Title: SAOUHSC_00162 (Type I restriction enzyme endonuclease subunit) in Staphylococcus aureus

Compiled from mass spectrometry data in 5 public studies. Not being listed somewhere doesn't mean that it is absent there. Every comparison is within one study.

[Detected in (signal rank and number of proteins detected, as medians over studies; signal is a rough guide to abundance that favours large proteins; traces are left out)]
* cultured cells [no. 880 of 1600 (4 studies, 500 to 1000)]

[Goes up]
* ciprofloxacin-resistant Staphylococcus aureus (strain NCTC 8325 background); A549 cell infection environment vs TSB medium: 1.8x (n=3)
* Staphylococcus aureus USA300 JE2 strains grown in Mueller-Hinton broth; monensin-resistant mutant 1 vs susceptible parent strain: 1.4x (n=2)